# F24M12.50 (At3g51010), Arabidopsis thaliana

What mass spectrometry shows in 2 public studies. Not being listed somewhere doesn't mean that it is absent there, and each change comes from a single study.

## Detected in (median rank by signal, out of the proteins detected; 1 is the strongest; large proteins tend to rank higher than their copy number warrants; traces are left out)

• mature pollen: #1000 of 3700 (1 study)

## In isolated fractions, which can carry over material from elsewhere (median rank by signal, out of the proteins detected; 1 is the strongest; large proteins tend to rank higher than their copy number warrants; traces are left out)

• seed, monosomes: #1800 of 6300 (1 study)

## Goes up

• seeds of Arabidopsis thaliana accession Col-0 | imbibed (48 h) vs after-ripened seeds, monosomal fraction | 3-fold (n=3)